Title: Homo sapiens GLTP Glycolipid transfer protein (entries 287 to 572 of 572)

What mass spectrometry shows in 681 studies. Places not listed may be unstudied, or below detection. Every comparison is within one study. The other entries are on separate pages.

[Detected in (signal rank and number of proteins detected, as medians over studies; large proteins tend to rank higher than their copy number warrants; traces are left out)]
  cholangiocytes	#3600 of 7500 (1 study)
  RPMI-8226 cells	#3300 of 6200 (2 studies, 3000 to 3500)
  U1 cells (Homo sapiens with Human immunodeficiency virus 1)	#3300 of 6400 (1 study)
  JJN-3 cells	#3800 of 8400 (1 study)
  HFFF2 cells (Homo sapiens with Human betaherpesvirus 5)	#3400 of 6800 (1 study)
  mesenchymal stem cells	#3100 of 5400 (2 studies, 2100 to 4100)
  exocrine pancreas	#3200 of 5800 (2 studies, 2700 to 3700)
  brain microvascular endothelial cells	#3100 of 5300 (3 studies, 3000 to 3400)
  carotid atherosclerotic plaque	#2800 of 4400 (1 study)
  SW1990 cells	#3500 of 7000 (1 study)
  WM239A cells	#3600 of 7200 (1 study)
  MNT-1 cells	#3200 of 5800 (2 studies, 2400 to 4000)
  SH-SY5Y cells	#3900 of 8400 (9 studies, middle half 2200 to 4600)
  A375 cells	#3600 of 7100 (6 studies, 2600 to 4200)
  rectal cancer	#2700 of 4000 (1 study)
  iPSC-derived neurons	#3700 of 7600 (2 studies, 2800 to 4500)
  HUVEC-CS cells	#3300 of 5900 (1 study)
  LP-1 cells	#3800 of 8100 (1 study)
  iPSC-derived astrocytes (Homo sapiens with JC polyomavirus)	#3700 of 7600 (1 study)
  MIA PaCa-2 cells	#3300 of 6100 (7 studies, 2500 to 5100)
  sperm	#3000 of 5000 (4 studies, 1300 to 3200)
  telencephalic organoids	#3300 of 5900 (1 study)
  Ramos cells	#2900 of 4500 (3 studies, 1300 to 3600)
  liver	#3000 of 4900 (7 studies, 2500 to 3700)
  SK-BR-3 cells	#3200 of 5600 (3 studies, 1600 to 3400)
  skull bone marrow	#2900 of 4300 (1 study)
  pancreatic duct-like organoids	#3100 of 5200 (2 studies, 2400 to 3800)
  MM.1S cells	#3600 of 6900 (4 studies, 2100 to 4200)
  LNCaP cells	#3500 of 6400 (4 studies, 2600 to 5200)
  CD34+ hematopoietic stem/progenitor cells	#3700 of 7000 (1 study)
  OVCAR-8 cells	#3500 of 6300 (2 studies, 3200 to 3800)
  vertebra	#3300 of 5700 (1 study)
  GAMG cells	#3700 of 7000 (2 studies, 2800 to 4600)
  Merkel cell carcinoma xenograft tumor (Homo sapiens with Mus musculus)	#4600 of 11000 (1 study)
  colorectal cancer organoids	#3000 of 4600 (2 studies, 2000 to 4000)
  testis	#3400 of 5700 (1 study)
  KMS-34 cells	#3000 of 4700 (1 study)
  neural progenitor cells	#3800 of 7300 (3 studies, 2100 to 4400)
  Mast97 cells	#4200 of 8700 (1 study)
  hepatic stellate cells	#3600 of 6400 (1 study)
  PSN1 cells	#4300 of 8900 (1 study)
  T-REx-293 cells	#3800 of 7100 (2 studies, 3600 to 4100)
  HepG2 cells	#3900 of 7200 (8 studies, middle half 2600 to 4000)
  IGROV1 cells	#3300 of 5200 (1 study)
  HFFF-TERT fibroblasts (Homo sapiens with human cytomegalovirus)	#3900 of 7300 (1 study)
  fibroblasts (Homo sapiens with human cytomegalovirus)	#3700 of 6600 (1 study)
  A549 cells (Homo sapiens with Influenza B virus)	#3300 of 5300 (1 study)
  NIH:OVCAR-3 cells	#3200 of 4900 (1 study)
  A549 cells (Homo sapiens with Simian adenovirus Y25 with Severe acute respiratory syndrome coronavirus 2)	#3700 of 6400 (1 study)
  primary hepatocytes	#3400 of 5400 (2 studies, 3300 to 3400)
  N/TERT keratinocytes	#3200 of 4700 (1 study)
  NT2-D1 cells	#3200 of 4800 (1 study)
  SUM159PT cells	#3600 of 6000 (4 studies, 3300 to 4400)
  pancreatic neuroendocrine neoplasm	#3900 of 7000 (1 study)
  BT-549 cells	#3900 of 7200 (2 studies, 2800 to 5100)
  cultured cancer cells	#4200 of 8300 (1 study)
  colon organoids	#4000 of 7500 (1 study)
  1321N1 cells	#4800 of 11000 (1 study)
  HEK293 cells	#3900 of 7100 (20 studies, middle half 2800 to 4800)
  transplanted colon organoids	#3200 of 4700 (1 study)
  A549-ACE2 cells (Homo sapiens with Severe acute respiratory syndrome coronavirus 2)	#3400 of 5200 (1 study)
  jejunal mucosa	#3800 of 6400 (1 study)
  HAP1 cells	#4000 of 7100 (9 studies, middle half 3700 to 4300)
  HCT116 cells	#3900 of 6700 (15 studies, middle half 3500 to 4100)
  A549-ACE2 cells	#3400 of 5100 (1 study)
  iPSC-derived midbrain progenitor cells	#3900 of 6700 (1 study)
  Ewing sarcoma xenograft tumors (Homo sapiens with Mus musculus)	#3600 of 5600 (1 study)
  HPNE cells	#3300 of 4900 (1 study)
  SW620 cells	#4000 of 6800 (3 studies, 3600 to 4200)
  renal proximal tubular epithelial cells	#4200 of 7500 (1 study)
  A-498 cells	#4100 of 7400 (1 study)
  A431 cells	#4300 of 7900 (1 study)
  intestinal organoid monolayers (Homo sapiens with microbial community)	#3900 of 6300 (1 study)
  iPSC-derived neural cells	#4400 of 8300 (1 study)
  CD4+CCR6- T cells	#3400 of 5000 (1 study)
  blastocyst	#3700 of 5800 (1 study)
  Caco-2 cells (Homo sapiens with Severe acute respiratory syndrome coronavirus 2)	#3900 of 6300 (2 studies, 2700 to 5100)
  dentate gyrus	#3400 of 4900 (1 study)
  brain organoids (Homo sapiens with Oropouche virus)	#3500 of 5200 (1 study)
  LM2 cells	#4200 of 7400 (1 study)
  SK-MEL-147 cells	#4400 of 8000 (1 study)
  JeKo-1 cells	#3600 of 5500 (1 study)
  SD-1 cells	#3700 of 5700 (1 study)
  KG-1a cells	#3800 of 6000 (1 study)
  AML cells	#3700 of 5700 (1 study)
  A2780 cells	#4300 of 7600 (2 studies, 3800 to 4700)
  renal proximal tubular epithelial cells (Homo sapiens with BK polyomavirus)	#4300 of 7500 (1 study)
  dermal microvascular endothelial cells	#4000 of 6700 (2 studies, 3900 to 4200)
  A549 cells (Homo sapiens with Human adenovirus C serotype 5)	#3700 of 5600 (1 study)
  SW1463 cells	#4600 of 8600 (1 study)
  MDA-MB-231-LM2 cells	#3700 of 5600 (1 study)
  Huh7 cells	#4500 of 8200 (5 studies, 4100 to 6900)
  pelvis	#3700 of 5400 (1 study)
  thoracic aorta	#4100 of 6800 (1 study)
  HCT-15 cells	#3700 of 5400 (1 study)
  pancreatic islets	#4200 of 6900 (1 study)
  induced pluripotent stem cells	#4500 of 7800 (7 studies, 2900 to 5100)
  intestinal organoid monolayers	#4000 of 6300 (1 study)
  gastric cancer cell lines	#4400 of 7500 (1 study)
  HaCaT cells (Homo sapiens with Human alphaherpesvirus 1)	#3800 of 5800 (1 study)
  HEL cells	#3800 of 5500 (1 study)
  right atrium	#3700 of 5300 (1 study)
  BLM cells	#4500 of 7700 (1 study)
  embryonic stem cells	#4800 of 9000 (3 studies, 4500 to 6000)
  OV231 cells	#4300 of 7200 (1 study)
  valve interstitial cells	#4500 of 7600 (1 study)
  DKFZ-BT40 cells	#3900 of 5600 (1 study)
  interventricular septum	#3800 of 5400 (1 study)
  LS180 cells	#5400 of 11000 (1 study)
  KG-1 cells	#4000 of 6000 (1 study)
  SNU-423 cells	#4200 of 6600 (1 study)
  TEX cells	#4300 of 6800 (1 study)
  KYSE-270 cells	#4700 of 8300 (1 study)
  SK-MEL-2 cells	#4200 of 6600 (1 study)
  placenta barrier model	#4400 of 7000 (1 study)
  Huh7 cells (Homo sapiens with MERS coronavirus)	#4300 of 6900 (1 study)
  MEL202 R625G-DEG cells	#4700 of 7900 (1 study)
  NCI-H929 cells	#4900 of 8500 (1 study)
  SK-N-BE(2) cells	#4600 of 7600 (1 study)
  NCI-H292 cells	#4100 of 6000 (1 study)
  U-87 MG cells	#4700 of 7900 (2 studies, 4200 to 5200)
  iPSC-derived astrocytes	#4400 of 6900 (2 studies, 4300 to 4500)
  peripheral blood leukemia cells	#4000 of 5800 (1 study)
  NCI-H1975 cells	#4700 of 7900 (1 study)
  CD8+ CAR-T cells	#4300 of 6400 (1 study)
  KCNR cells	#5100 of 8700 (1 study)
  K029A cells	#4400 of 6600 (1 study)
  GSC456 glioblastoma stem cells	#4500 of 7000 (1 study)
  SK-MEL-28 cells	#5700 of 11000 (1 study)
  patient-derived tumoroids	#4500 of 6600 (1 study)
  K562 cells	#4800 of 7500 (4 studies, 3100 to 5200)
  NCI-H1568 cells	#4600 of 7200 (1 study)
  iPSC-derived cardiomyocytes	#5200 of 8800 (2 studies, 4300 to 6100)
  SU.86.86 cells	#5000 of 7900 (1 study)
  MAST109 cells	#5300 of 8700 (1 study)
  jejunal enteroids	#4600 of 6700 (1 study)
  embryoid bodies	#4900 of 7200 (1 study)
  RC-K8 cells	#5200 of 7800 (1 study)
  medulloblastoma	#5500 of 8200 (1 study)
  medulloblastoma tumor	#5600 of 8300 (1 study)
  NCI-H660 cells	#6100 of 9500 (1 study)
  trophectoderm-like cells	#5900 of 8600 (1 study)
  prostate cancer cells	#6300 of 9600 (1 study)

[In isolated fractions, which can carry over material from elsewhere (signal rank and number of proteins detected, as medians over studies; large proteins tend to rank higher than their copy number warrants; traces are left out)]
  brain white matter, myelin	#150 of 4600 (1 study)
  P493-6 cells, membranes	#160 of 2700 (1 study)
  spinal cord, synaptoneurosomes	#320 of 5500 (1 study)
  THP-1 cells, culture medium	#480 of 2000 (1 study)
  white matter, extracellular vesicles	#680 of 3500 (1 study)
  MDA-MB-231 cells, sheddome supernatant	#560 of 2100 (1 study)
  angular gyrus, sarkosyl-insoluble fraction	#800 of 4000 (1 study)
  MDA-MB-231 cells, cytosol	#930 of 4200 (1 study)
  cerebral cortex, synaptoneurosomes	#1100 of 5400 (1 study)
  IMR-90 cells, soluble fraction	#1900 of 7100 (1 study)

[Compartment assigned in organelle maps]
  cytosol	HEK293 cells, SGBS preadipocytes, A549 cells

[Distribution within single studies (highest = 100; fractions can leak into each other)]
  SK-BR-3 cells 100, LCC2 cells 89, MCF7 cells 80, HCC70 cells 68, down to HCC1954 cells 41
  HCC1419 cells 100, MCF7 cells 91, T47D cells 63, HCC38 cells 58, down to SUM149PT cells 42
  SUM185PE cells 100, MDA-MB-231 cells 90, MDA-MB-468 cells 89, HCC1937 cells 84, down to HCC2157 cells 46
  liver sinusoidal endothelial cells 100, Kupffer cells 88, hepatic stellate cells 34, hepatocytes 10
  foreskin fibroblasts 100, induced pluripotent stem cells 49, embryoid bodies 33
  RKO cells 100, HT-29 cells 52, induced pluripotent stem cells 37
  foreskin fibroblasts 100, embryoid bodies 45, embryonic stem cells 42
  foreskin fibroblasts 100, embryoid bodies 43, embryonic stem cells 41
  SK-MEL-3 cells 100, G-361 cells 88, A375 cells 54, SH-4 cells 49, down to SK-MEL-1 cells 38
  TALL-104 cells 100, COG-LL-355h cells 89, CCRF-HSB-2 cells 75, CCRF-SB cells 71, down to TANOUE cells 40
  COR-L24 cells 100, TT cells 80, KYSE-270 cells 25, SU.86.86 cells 20
  foreskin fibroblasts 100, 2102Ep cells 43, embryonic stem cells 10
  RPE1 cells 100, HEK293T cells 51, HCT116 cells 41, U2OS cells 40
  HuH-6 cells 100, PH5CH hepatocytes 87, SNU-387 cells 82, PLC/PRF/5 cells 76, down to Hep3B cells 30
  MCF7 cells 100, LPS141 cells 60, A431 cells 57, SK-MEL-147 cells 54, down to NCI-H2030 cells 24
  Panc 10.05 cells 100, AsPC-1 cells 97, MIA PaCa-2 cells 52, SW1990 cells 51, down to PANC-1 cells 26
  Huh-6 cells 100, PH5CH cells 87, PH5CH-LTm cells 84, SNU-387 cells 81, down to Hep3B cells 30
  ES-2 cells 100, SK-OV-3 cells 94, JHOC-5 cells 70, CaOV3 cells 47, down to OVSAHO cells 26
  fractions of neural stem cells: cytosol 100, whole 82, nucleus 31
  MOLM-16 cells 100, NOMO-1 cells 55, K562 cells 25
  fractions of MDA-MB-231 cells: motile vesicles 100, blebbisomes 93, large extracellular vesicles 71, small extracellular vesicles 44

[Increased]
  human A549 lung carcinoma cells | cisplatin vs dimethylformamide vehicle | 1.5-fold (n=5)
  chromatin fraction of human BLaER1 cells | 24 h after induction vs uninduced, both DMSO vehicle | 1.5-fold (n=3)
  surgically resected breast tissue from patients with triple-negative breast cancer | triple-negative breast tumor vs matched adjacent non-tumor tissue | 1.7-fold (n=9)
  primary normal human bronchial epithelial cells (NHBE) grown in culture | DZNep vs vehicle, SARS-CoV infected | 1.6-fold (n=6)
  primary normal human bronchial epithelial cells (NHBE) grown in culture | DZNep vs vehicle, SARS-CoV-2 infected | 1.6-fold (n=6)
  human Calu-3 cells | SARS-CoV-2 infection (24 h) vs mock | 1.5-fold (n=3)
  differentiated epithelial cells of human colon organoids grown in vitro vs stem cells of human colon organoids grown in vitro | differentiated cells vs stem cells | 1.7-fold (n=3)
  patient-derived GNS166 glioma stem cells cultured as adherent neural stem cell cultures | 5 µM FRB44 vs untreated | 2-fold (n=4)
  human GSC456 glioblastoma stem cells | YRDC knockdown vs control knockdown, both in high threonine medium | 1.3-fold (n=4)
  human HCC827 lung adenocarcinoma cells | gefitinib-resistant HCC827/GR vs parental HCC827 | 1.5-fold (n=3)
  human hTERT RPE-1 retinal pigment epithelial cells | ionizing radiation-induced senescence vs proliferating cells | 1.7-fold (n=4)
  human Huh7 hepatoma cells | SARS-CoV infection (48 h) vs mock | 1.3-fold (n=3)
  proliferative early-passage human IMR90 lung fibroblasts | Inflachromene (5 days) vs untreated | 2.3-fold (n=3)
  human induced pluripotent stem cells differentiated into keratinocytes in culture | day 17 of differentiation vs day 0 | 2.7-fold (n=5)
  human K562 chronic myeloid leukemia cells and their imatinib-resistant derivative ImR | imatinib-resistant ImR vs parental K562, both drug-free | 2.7-fold (n=4)
  human LM3 hepatocellular carcinoma cells | MALAT1 knockdown vs negative control | quantified only in MALAT1 knockdown (n=3)
  human MCF10A cells | TGF-β1 (10 days) vs untreated | 1.5-fold (n=2)
  human MCF7 breast cancer cells | long-term estrogen-deprived (LTED) vs parental, both serum-starved and unstimulated | 1.8-fold (n=3)
  human MCF7 breast cancer cells | long-term estrogen-deprived (LTED) cells in their own estrogen-free medium vs parental cells in normal medium | 1.9-fold (n=3)
  human MCF7 breast cancer cells | long-term estrogen deprivation vs parental regular medium | 1.9-fold (n=3)
  human MDA-MB-231 breast cancer cells | palbociclib (7 days) vs DMSO, in serum-containing medium | 1.6-fold (n=2)
  human MDA-MB-231 breast cancer cells | palbociclib (7 days) vs DMSO, serum-free medium for the last 24 h | 1.6-fold (n=3)
  serum-free culture medium of human MDA-MB-231 breast cancer cells | palbociclib (7 days) vs DMSO | 1.9-fold (n=3)
  human PC3 prostate cancer cells vs human RWPE-1 benign prostate epithelial cells | PC3 prostate cancer cells vs benign RWPE-1 cells, both in MEM | 1.7-fold (n=3)
  human ReNcell neural stem cells differentiated into neurons | day 3 vs day 0 of neuronal induction, 2D culture | 1.6-fold (n=2)
  human ReNcell neural stem cells differentiated into neurons | day 8 vs day 0 of neuronal induction, 2D culture | 1.7-fold (n=2)
  human ReNcell neural stem cells differentiated into neurons | day 18 vs day 0 of neuronal induction, 2D culture | 1.9-fold (n=2)
  human RPE1 cells arrested in G1 with palbociclib | palbociclib alone (enlarged) vs palbociclib plus Torin1 for 6 days | 2.5-fold (n=3)
  human RPE1 cells arrested in G1 with palbociclib | enlarged cells vs contact-inhibited cells, both in palbociclib for 6 days | 2.2-fold (n=3)
  human SEM B-cell acute lymphoblastic leukemia cells carrying an auxin-inducible degron on CTCF | CTCF degradation by IAA (48 h) vs untreated | 1.4-fold (n=3)
  human SH-SY5Y neuroblastoma cells | differentiation for 10 days vs undifferentiated, wild type | 2.1-fold (n=3)
  formalin-fixed paraffin-embedded soft tissue sarcoma tumours from patients | synovial sarcoma vs undifferentiated pleomorphic sarcoma | 2.2-fold (n=8)
  human SW1222 colorectal cancer cells | hypoxia vs normoxia, both at pH 6.4 | 1.8-fold (n=3)

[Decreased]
  human A1847 ovarian cancer cells | thalidomide-degrader-resistant vs parental | 2.5-fold (n=4)
  primary B cells isolated from human peripheral blood and cultured | EBV infection (2 days) vs uninfected | 1.5-fold (n=3)
  primary B cells isolated from human peripheral blood and cultured | EBV infection (4 days) vs uninfected | 1.9-fold (n=3)
  primary B cells isolated from human peripheral blood and cultured | EBV infection (7 days) vs uninfected | 2-fold (n=3)
  primary B cells isolated from human peripheral blood and cultured | EBV infection (14 days) vs uninfected | 2-fold (n=3)
  primary B cells isolated from human peripheral blood and cultured | EBV infection (28 days) vs uninfected | 2-fold (n=3)
  sorted CD14++CD16- classical blood monocytes of adults | ARDS vs healthy control | 2.1-fold (n=4)
  primary normal human bronchial epithelial cells (NHBE) grown in culture | SARS-CoV-2 infection vs mock, both vehicle-treated | 1.5-fold (n=6)
  human C3A hepatocellular carcinoma cells | 3D culture vs 2D culture | 1.6-fold (n=3)
  human CHLA-25 Ewing sarcoma cells with doxycycline-inducible EWSR1-ERG shRNA | doxycycline-induced EWSR1-ERG knockdown vs untreated | 1.9-fold (n=3)
  extracellular vesicles isolated from the interstitium of human colon tissue | colon tumour vs non-tumour mucosa | 2-fold (n=10)
  colon tissue from colorectal cancer patients | colorectal cancer tumor vs adjacent normal tissue | 1.7-fold (n=45)
  10-week cortical organoids differentiated from human induced pluripotent stem cells vs human induced pluripotent stem cells (UCLiOO017-A-1 line) | cortical organoids (IDMA medium) vs undifferentiated iPSCs | 2.2-fold (n=3)
  10-week cortical organoids differentiated from human induced pluripotent stem cells vs human induced pluripotent stem cells (UCLiOO017-A-1 line) | cortical organoids (BrainPhys medium) vs undifferentiated iPSCs | 3-fold (n=3)
  embryoid bodies differentiated from human hi12 iPSCs vs human hi12 induced pluripotent stem cells | embryoid bodies vs iPSCs | 1.4-fold (n=3)
  esophageal epithelial biopsies from adults | eosinophilic esophagitis vs healthy control | 1.5-fold (n=10)
  human HaCaT keratinocyte cell pellets | IL-1β vs vehicle control | 1.8-fold (n=5)
  human HEK293T cells | NDUFB10 knockout vs wild type | 1.6-fold (n=3)
  human HEK293T cells | ATP5PD knockout vs wild type | 1.7-fold (n=3)
  human HFFF-TERT fibroblasts | MG132 (from 2 h after infection) vs no MG132, in vaccinia virus infection at 12 h | 1.4-fold (n=3)
  proliferative early-passage human IMR90 lung fibroblasts | serum starvation (0.01% FBS, 1 day) vs complete medium | 1.9-fold (n=3)
  H9 human embryonic stem cells differentiating into induced neurons by NGN2 induction | day 1 vs day 0 of neuronal differentiation | 1.4-fold (n=2)
  H9 human embryonic stem cells differentiating into induced neurons by NGN2 induction | day 2 vs day 0 of neuronal differentiation | 1.4-fold (n=2)
  H9 human embryonic stem cells differentiating into induced neurons by NGN2 induction | day 8 vs day 0 of neuronal differentiation | 1.3-fold (n=2)
  human iPSC-derived cells carrying doxycycline-inducible NGN2, cultured feeder-free | day 7 of neuronal induction vs undifferentiated iPSCs | 2.1-fold (n=3)
  human iPSC-derived cells carrying doxycycline-inducible NGN2, cultured feeder-free | day 14 of neuronal induction vs undifferentiated iPSCs | 1.9-fold (n=3)
  human induced pluripotent stem cells 201B7 vs human dermal fibroblasts HDF1388 in culture | iPSC 201B7 vs parental dermal fibroblasts | 7.2-fold (n=3)
  human Ff-I01 iPSCs differentiated into hepatocyte-like cells in 2D culture | day 4 of differentiation vs day 0 iPSCs | 2-fold (n=2)
  human Ff-I01 iPSCs differentiated into hepatocyte-like cells in 2D culture | day 7 of differentiation vs day 0 iPSCs | 2.8-fold (n=3)
  human Ff-I01 iPSCs differentiated into hepatocyte-like cells in 2D culture | day 9 of differentiation vs day 0 iPSCs | 2.3-fold (n=3)
  human Ff-I01 iPSCs differentiated into hepatocyte-like cells in 2D culture | day 11 of differentiation vs day 0 iPSCs | 2.8-fold (n=3); this study has 2 more such comparisons
  human K029A melanoma cells | chronic BRAF-inhibitor resistant vs parental, both DMSO-treated | 1.4-fold (n=3)
  immortalized human KM155C25 skeletal muscle satellite cells | differentiation day 1 (24 h) vs proliferating myoblasts (day -1) | 1.3-fold (n=3)
  immortalized human KM155C25 skeletal muscle satellite cells | differentiation day 2 (48 h) vs proliferating myoblasts (day -1) | 1.5-fold (n=3)
  immortalized human KM155C25 skeletal muscle satellite cells | differentiation day 3 (72 h) vs proliferating myoblasts (day -1) | 1.7-fold (n=3)
  immortalized human KM155C25 skeletal muscle satellite cells | differentiation day 4 (96 h) vs proliferating myoblasts (day -1) | 1.7-fold (n=3)
  left ventricular myocardial tissue of human adults | aortic valve stenosis vs mitral valve regurgitation | 1.8-fold (n=17)
  cytosolic fraction of human MB135 myoblasts with inducible PABPN1 Ala16 | doxycycline-induced expanded PABPN1 (Ala16) vs vehicle | 1.6-fold (n=3)
  human MCF-7 breast cancer cells FACS-sorted from 3D spheroids | co-culture with neural progenitor cells vs spheroids alone | 1.8-fold (n=4)
  human MDA-MB-231 triple-negative breast cancer cells | cisplatin-resistant vs cisplatin-sensitive | 1.7-fold (n=3)
  human MDA-MB-231 breast cancer cells | CASP3 shRNA vs scrambled shRNA, 3 days after transduction | 1.3-fold (n=2)
  human MDA-MB-231BR breast cancer cells | Plasmax vs DMEM culture medium | quantified only in DMEM (n=3)
  in vitro polarized macrophages derived from blood monocytes of healthy donors | M1 polarization (LPS + IFN-gamma) vs M2 polarization (IL-4 + IL-13) | 1.6-fold (n=3)
  primary human myotubes differentiated in culture from skeletal muscle myoblasts in serum-free medium | day 10 vs day 1 of differentiation, without IGF1 | 1.6-fold (n=4)
  primary human myotubes differentiated in culture from skeletal muscle myoblasts in serum-free medium | day 10 vs day 1 of differentiation, with IGF1 | 1.7-fold (n=4)
  formalin-fixed paraffin-embedded pancreas tissue from people | acinar cell carcinoma vs normal | 1.5-fold (n=9)
  formalin-fixed paraffin-embedded pancreas tissue from people | pancreatoblastoma vs normal | 1.9-fold (n=9)
  laser-microdissected cells from formalin-fixed prostate tissue of a patient with signet ring cell carcinoma | signet ring carcinoma cells vs non-cancerous epithelial cells | 2.3-fold (n=3)
  human RD embryonal rhabdomyosarcoma cells | STAU1 knockdown vs control | 1.8-fold (n=3)
  full-thickness skin biopsies from leg wounds of healthy older adults | 2 days after wounding vs 1 day after wounding | 1.8-fold (n=14)
  full-thickness skin biopsies from leg wounds of healthy older adults | 7 days after wounding vs 1 day after wounding | 1.5-fold (n=14)
  culture supernatant of human THP-1 cells | TNF plus cycloheximide (4 h) vs before treatment | 3.8-fold (n=4)
  PMA-differentiated human THP-1 macrophages | MVA infection (12 h) vs mock-infected (12 h) | 1.6-fold (n=2)
  PMA-differentiated human THP-1 macrophages | MVA infection with cytosine arabinoside (12 h) vs mock-infected (12 h) | 1.6-fold (n=2)

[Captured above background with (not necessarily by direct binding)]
  anti-FLAG pull-downs from human MDA-MB-231 cells | Flag-UBL3 pull-down vs Flag empty vector | quantified only in Flag-UBL3 (n=3)

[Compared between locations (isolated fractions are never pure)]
  Homo sapiens | embryonal carcinoma cells vs foreskin fibroblasts | 2.1-fold lower (n=3)
  extracellular vesicles isolated by density gradient from postmortem brain tissue of individuals with Alzheimer's disease | density fraction 4 (endo-lysosomal-enriched EVs) vs fraction 1 (plasma membrane-enriched EVs) | 2.7-fold lower (n=8)
  extracellular vesicles isolated by density gradient from postmortem brain tissue of individuals with Alzheimer's disease | density fraction 8 vs fraction 1 | 4.4-fold lower (n=5)
  Homo sapiens CD4+ T cells | nucleus vs cytosol, resting cells | 4-fold lower (n=3)
  Homo sapiens CD4+ T cells | membrane/organelle fraction vs cytosol, resting cells | 3.7-fold lower (n=3)
  cortical brain tissue of healthy adult humans | isolated cerebral vessels vs bulk cortical tissue | 3.6-fold lower (n=4)
  Homo sapiens | embryonic stem cells vs foreskin fibroblasts | 9.6-fold lower (n=3)
  Homo sapiens | fibroblasts vs iPSCs | 2-fold higher (n=3)
  Homo sapiens | foreskin fibroblasts vs H9 embryonic stem cells | 2.1-fold higher (n=3)
  Homo sapiens | foreskin fibroblasts vs HS980 embryonic stem cells | 2.5-fold higher (n=3)
  Homo sapiens | liver sinusoidal endothelial cells vs hepatocytes | 9.5-fold higher (n=3)
  Homo sapiens | low-density vs normal-density neutrophils, both from G-CSF-treated donors | 2.1-fold lower (n=6)
  extracellular vesicles from human MDA-MB-231 breast cancer cells | MoVes vs small EVs | 2.3-fold higher (n=3)
  human neural stem cells | nucleus vs whole cell input | 2.5-fold lower (n=4)
  human neural stem cells | nucleus vs cytosol | 3.2-fold lower (n=4)
  Homo sapiens | hSYN1::dTomato+ neurons vs SOX2::EGFP+ progenitors at day 40 | 1.8-fold lower (n=3)
  Homo sapiens | hSYN1::dTomato+ neurons vs SOX2::EGFP+ progenitors at day 60 | 1.5-fold lower (n=3)
  Homo sapiens | hSYN1::dTomato+ neurons vs SOX2::EGFP+ progenitors at day 90 | 1.7-fold lower (n=3)
  Homo sapiens | hSYN1::dTomato+ neurons vs SOX2::EGFP+ progenitors at day 120 | 1.7-fold lower (n=3)
  Homo sapiens | RKO cells vs iPSCs | 2.7-fold higher (n=3)
  Homo sapiens | fibroblast-like synoviocytes vs mesenchymal stromal cells | 1.9-fold higher (n=5)
  laser-microdissected formalin-fixed post-mortem human brain tissue | white matter vs cortex in control brain | 15-fold higher (n=3)

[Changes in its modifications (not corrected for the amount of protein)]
  K66 acetylation (Q9NZD2): human JJN3 multiple myeloma cells | KANSL2 knockout vs wild type | 2-fold higher (n=4)